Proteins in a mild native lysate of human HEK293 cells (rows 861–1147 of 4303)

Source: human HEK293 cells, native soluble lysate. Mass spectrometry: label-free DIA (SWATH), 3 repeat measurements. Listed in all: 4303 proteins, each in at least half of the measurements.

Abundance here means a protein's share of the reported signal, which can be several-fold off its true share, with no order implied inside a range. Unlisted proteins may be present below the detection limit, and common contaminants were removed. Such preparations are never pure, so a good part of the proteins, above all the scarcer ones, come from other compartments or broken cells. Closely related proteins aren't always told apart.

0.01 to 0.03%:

| gene | usual location |
| --- | --- |
| A6NL28 |  |
| AARS2 | mitochondrion |
| AASDHPPT | cytoplasm and cytosol |
| ABCD3 | peroxisome |
| ABCF1 | cytoplasm and nucleus |
| ACACA | cytoplasm and cytosol |
| ACAD9 | mitochondrion |
| ACOT2 | mitochondrion |
| ACP1 | cytoplasm |
| ACTR1A | cytoplasm and cytoskeleton |
| ADH5 | cytoplasm |
| ADK | nucleus and cytoplasm |
| AFDN | cell junction and adherens junction |
| AGPS | peroxisome |
| AIMP2 | cytoplasm and cytosol |
| AK3 | mitochondrion |
| AKR7A2 | mitochondrion and Golgi |
| ALDH3A2 | microsome membrane and endoplasmic reticulum |
| ALDH6A1 | mitochondrion |
| ALYREF | nucleus and cytoplasm |
| AMPD2 |  |
| AP1G1 | Golgi and cytoplasmic vesicle |
| AP3B1 | cytoplasmic vesicle and clathrin-coated vesicle membrane |
| AP3D1 | cytoplasm and Golgi |
| ARF3 | Golgi and cytoplasm |
| ARPC2 | cytoplasm and cytoskeleton |
| ARPC3 | cytoplasm and cytoskeleton |
| ATP1A3 | cell membrane |
| ATP5MF | mitochondrion |
| ATP6V1B2 | apical cell membrane and melanosome |
| BAG2 |  |
| BANF1 | nucleus and chromosome |
| BLMH | cytoplasm and cytoplasmic granule |
| BPNT1 |  |
| BTF3 | cytoplasm and nucleus |
| BTF3L4 |  |
| BYSL | cytoplasm and nucleus |
| CAPN2 | cytoplasm and cell membrane |
| CAPZA2 |  |
| CAT | peroxisome |
| CBS | cytoplasm and nucleus |
| CBX3 | nucleus |
| CCDC124 | cytoplasm and cytoskeleton |
| CCDC50 | cytoplasm |
| CCDC6 | cytoplasm and cytoskeleton |
| CD2AP | cytoplasm and cytoskeleton |
| CDK4 | cytoplasm and nucleus |
| CFL2 | nucleus and cytoplasm |
| CHD4 | nucleus and cytoplasm |
| CISD2 | endoplasmic reticulum and mitochondrion |
| CLPB | mitochondrion |
| CLTA | cytoplasmic vesicle membrane and membrane |
| CMPK1 | nucleus and cytoplasm |
| CMTR1 | nucleus |
| COPG1 | cytoplasm and Golgi |
| COPS3 | cytoplasm and nucleus |
| COPS6 | nucleus and cytoplasm |
| COX6C | mitochondrion |
| CPOX | mitochondrion |
| CPT2 | mitochondrion |
| CRYZ | cytoplasm |
| CSK | cytoplasm and cell membrane |
| CSNK2A3 |  |
| CSTB | cytoplasm and nucleus |
| CTNND1 | cell junction and adherens junction |
| CYB5B | mitochondrion |
| CYFIP2 | cytoplasm and nucleus |
| DAD1 | endoplasmic reticulum |
| DBN1 | cytoplasm and cell projection |
| DCXR | membrane |
| DDX3Y | cytoplasm and nucleus |
| DDX6 | cytoplasm and p-body |
| DENR | cytoplasm |
| DFFA | cytoplasm |
| DHCR7 | endoplasmic reticulum |
| DIABLO | mitochondrion and cytoplasm |
| DNAJB1 | cytoplasm and nucleus |
| DNAJC2 | nucleus and cytoplasm |
| DNAJC8 | nucleus |
| DNPH1 | cytoplasm and nucleus |
| DPP3 | cytoplasm and cytosol |
| DPYSL3 | cytoplasm and cell projection |
| DRG1 | nucleus and cytoplasm |
| DSP | cell junction and desmosome |
| DYNC1I2 | cytoplasm and cytoskeleton |
| ECI1 | mitochondrion |
| ECI2 | mitochondrion and peroxisome |
| EIF2S2 | cytoplasm and cytosol |
| EIF3C | cytoplasm |
| EIF4E | cytoplasm and p-body |
| EML4 | cytoplasm and cytoskeleton |
| EPB41L3 | cytoplasm and cytoskeleton |
| ERLIN2 | endoplasmic reticulum |
| ERP44 | endoplasmic reticulum |
| ESYT2 | cell membrane and endoplasmic reticulum |
| FAM177A1 |  |
| FAM3C | secreted and cytoplasmic vesicle |
| FDXR | mitochondrion |
| GALK1 |  |
| GAPVD1 | membrane and endosome |
| GFPT1 |  |
| GGH | secreted and extracellular space |
| GHITM | mitochondrion |
| GNL3 | nucleus and nucleolus |
| GNS | lysosome |
| GOLGB1 | Golgi |
| GOLM1 | Golgi |
| GRB2 | nucleus and cytoplasm |
| GRSF1 | mitochondrion and cytoplasm |
| GSPT2 | cytoplasm |
| GTF2F2 | nucleus |
| H4C1 | nucleus and chromosome |
| HEXA | lysosome |
| HMOX2 | microsome membrane and endoplasmic reticulum |
| HNRNPAB | nucleus and cytoplasm |
| HNRNPH1 | nucleus and nucleoplasm |
| HSD17B12 | endoplasmic reticulum |
| HSDL2 | peroxisome and mitochondrion |
| IMPDH1 | cytoplasm and nucleus |
| IPO9 | cytoplasm and nucleus |
| ISOC1 |  |
| IVD | mitochondrion |
| KCTD12 | presynaptic cell membrane and postsynaptic cell membrane |
| KIFBP | cytoplasm and cytoskeleton |
| KLC1 | cell projection and growth cone |
| LAMC1 | secreted and extracellular space |
| LGALS3 | cytoplasm and nucleus |
| LGALS3BP | secreted and extracellular space |
| LRBA | cell membrane and endoplasmic reticulum |
| LYPLA1 | cytoplasm and cell membrane |
| MAGOH | nucleus and cytoplasm |
| MAPK1 | cytoplasm and cytoskeleton |
| MARCKSL1 | cytoplasm and cytoskeleton |
| MCMBP | nucleus |
| MCTS1 | cytoplasm |
| ME1 | cytoplasm |
| MIA3 | endoplasmic reticulum |
| MMUT | mitochondrion and cytoplasm |
| MPI | cytoplasm |
| MRPS22 | mitochondrion |
| MTAP | cytoplasm and nucleus |
| MTCH2 | mitochondrion |
| MTDH | endoplasmic reticulum and nucleus |
| MTREX | nucleus and nucleoplasm |
| MYCBP | cytoplasm and nucleus |
| MYH11 | melanosome |
| MYL12B |  |
| MYL9 | cytoplasm and cytoskeleton |
| NAA25 | cytoplasm |
| NAA50 | cytoplasm and nucleus |
| NANS |  |
| NAP1L4 | nucleus and cytoplasm |
| NCAPG | nucleus and cytoplasm |
| NCLN | endoplasmic reticulum |
| NDUFA4 | mitochondrion |
| NDUFA8 | mitochondrion |
| NDUFB10 | mitochondrion |
| NIPSNAP1 | mitochondrion |
| NLN | mitochondrion and cytoplasm |
| NRDC | mitochondrion and cell projection |
| NTPCR |  |
| NUCB1 | Golgi and cytoplasm |
| NUDCD1 | cytoplasm and nucleus |
| NUDT19 | peroxisome |
| NUTF2 | cytoplasm and cytosol |
| OCIAD1 | endosome |
| OGDH | mitochondrion and nucleus |
| OPA1 | mitochondrion |
| P4HA1 | endoplasmic reticulum |
| PABPC4 | cytoplasm |
| PAF1 | nucleus |
| PAFAH1B2 | cytoplasm |
| PAK4 | cytoplasm |
| PBK |  |
| PCBD1 | cytoplasm and nucleus |
| PFDN1 |  |
| PFKL | cytoplasm |
| PFKM | cytoplasm |
| PLEC | cytoplasm and cytoskeleton |
| PLOD1 | rough endoplasmic reticulum membrane |
| POR | endoplasmic reticulum |
| PPID | cytoplasm and nucleus |
| PPIE | nucleus |
| PPP1CC | cytoplasm and nucleus |
| PPP1R7 | nucleus |
| PREP | cytoplasm |
| PRMT1 | nucleus and nucleoplasm |
| PRPSAP2 |  |
| PRRC2A | cytoplasm and nucleus |
| PRRC2C | cytoplasm and stress granule |
| PSIP1 | nucleus |
| PSMB3 | cytoplasm and nucleus |
| PSMD4 |  |
| PSMD8 |  |
| PSMF1 | cytoplasm and endoplasmic reticulum |
| PSPH | cytoplasm and cytosol |
| PTCD3 | mitochondrion |
| PTK7 | membrane and cell junction |
| PTPA | cytoplasm and nucleus |
| PTPN1 | endoplasmic reticulum |
| Q56UQ5 |  |
| RAB10 | cytoplasmic vesicle membrane and Golgi |
| RAB14 | recycling endosome and early endosome membrane |
| RAB18 | endoplasmic reticulum and Golgi |
| RAB21 | endoplasmic reticulum and Golgi |
| RAB32 | mitochondrion and cytoplasmic vesicle |
| RAD50 | nucleus and chromosome |
| RANBP6 | cytoplasm and nucleus |
| RBM39 | nucleus |
| RCN2 | endoplasmic reticulum |
| RECQL | nucleus |
| RFC4 | nucleus |
| RNASEH2A | nucleus |
| RO60 | cytoplasm |
| RPA2 | nucleus and pml body |
| RPA3 | nucleus |
| RPL19 | cytoplasm |
| RPL24 | cytoplasm |
| RPL36 | cytoplasm and cytosol |
| RPL38 | cytoplasm |
| RPLP1 |  |
| RPS4Y2 |  |
| RRP12 | nucleus and nucleolus |
| RTN4 | endoplasmic reticulum and cell membrane |
| SAMHD1 | nucleus and chromosome |
| SARS2 | mitochondrion |
| SCAMP3 | membrane |
| SEC23IP | cytoplasmic vesicle and copii-coated vesicle membrane |
| SEC24C | cytoplasmic vesicle and copii-coated vesicle membrane |
| SEC31A | cytoplasm and cytoplasmic vesicle |
| SEC61A1 | endoplasmic reticulum |
| SERPINB6 | cytoplasm |
| SH3GLB1 | cytoplasm and Golgi |
| SLC16A1 | cell membrane and basolateral cell membrane |
| SMCHD1 | chromosome |
| SNRNP70 | nucleus and nucleoplasm |
| SNRPE | cytoplasm and cytosol |
| SNRPN | nucleus |
| SNW1 | nucleus |
| SORD | mitochondrion and cell projection |
| SRP72 | cytoplasm and endoplasmic reticulum |
| SRSF1 | cytoplasm and nucleus |
| SSR4 | endoplasmic reticulum |
| ST13P4 | cytoplasm |
| STT3A | endoplasmic reticulum |
| STX7 | early endosome membrane |
| SUCLG1 | mitochondrion |
| SUPT6H | nucleus |
| SYAP1 | cytoplasm and perinuclear region |
| TBRG4 | mitochondrion |
| TCEA1 | nucleus |
| TECR | endoplasmic reticulum |
| TFG | endoplasmic reticulum |
| TIMM13 | mitochondrion |
| TIMM9 | mitochondrion |
| TMED10 | endoplasmic reticulum and Golgi |
| TMED2 | cytoplasmic vesicle membrane and cytoplasmic vesicle |
| TOMM20 | mitochondrion |
| TOMM22 | mitochondrion |
| TOMM40 | mitochondrion |
| TOP1 | nucleus and nucleolus |
| TPM4 | cytoplasm and cytoskeleton |
| TPT1 | cytoplasm |
| TSFM | mitochondrion |
| TST | mitochondrion |
| TTC1 |  |
| TUBA1C | cytoplasm and cytoskeleton |
| TUBB2B | cytoplasm and cytoskeleton |
| TUBG2 | cytoplasm and cytoskeleton |
| TWF1 | cytoplasm and cytoskeleton |
| TXNL1 | cytoplasm and nucleus |
| TXNRD1 | cytoplasm and nucleus |
| UBA6 |  |
| UBE2I | nucleus and cytoplasm |
| UBE2M |  |
| UCHL5 | cytoplasm and nucleus |
| UFD1 | nucleus and cytoplasm |
| UMPS |  |
| USP9X | cytoplasm and cytosol |
| VMA21 | endoplasmic reticulum and cytoplasmic vesicle |
| VPS26A | cytoplasm and endosome membrane |
| VRK1 | nucleus and cytoplasm |
| VWA8 | mitochondrion and peroxisome |
| WDR77 | nucleus and cytoplasm |
| XPNPEP1 | cytoplasm and cytosol |
| XRN2 | nucleus and nucleolus |
| YBX1 | cytoplasm and nucleus |